## Tcap – Telethonin in Rattus norvegicus

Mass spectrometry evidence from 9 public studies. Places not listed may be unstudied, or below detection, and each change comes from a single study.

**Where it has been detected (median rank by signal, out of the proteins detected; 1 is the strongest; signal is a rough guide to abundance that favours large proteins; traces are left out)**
* heart  #400 of 4600 (5 studies, 360 to 1100)
* skeletal muscle  #730 of 3400 (1 study)
* heart left ventricle  #1300 of 3300 (2 studies, 1000 to 1600)
* atrial cardiomyocytes  #2800 of 4400 (1 study)

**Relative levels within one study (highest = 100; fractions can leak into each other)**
* skeletal muscle 100

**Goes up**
* 4 h after 13.5 min ischemia-reperfusion vs early time point, without preconditioning — left ventricular myocardium of adult male Sprague-Dawley rats — 1.4× (n=8)

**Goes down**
* doxorubicin vs saline — hearts of young Sprague-Dawley rats, males and females pooled — 1.6× (n=6)

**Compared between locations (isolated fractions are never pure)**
* leg muscle vs kidney — Rattus norvegicus — quantified only in leg muscle (n=4)